**Klebsiella pneumoniae udp, Uridine phosphorylase**

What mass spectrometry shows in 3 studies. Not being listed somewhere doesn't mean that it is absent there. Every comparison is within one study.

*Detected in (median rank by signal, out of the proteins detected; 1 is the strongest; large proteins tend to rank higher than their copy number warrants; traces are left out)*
  cultured cells  rank 490 of 1700 (3 studies, 160 to 500)

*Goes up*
  PaDBS1R1 (5.8 µmol/L) vs untreated, in sensitive strain — PaDBS1R1-sensitive Klebsiella pneumoniae grown in LB medium — 1.7x (n=3)

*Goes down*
  resistant vs sensitive strain, both grown with 5.8 µmol/L PaDBS1R1 — PaDBS1R1-resistant Klebsiella pneumoniae grown in LB medium vs PaDBS1R1-sensitive Klebsiella pneumoniae grown in LB medium — 2x (n=3)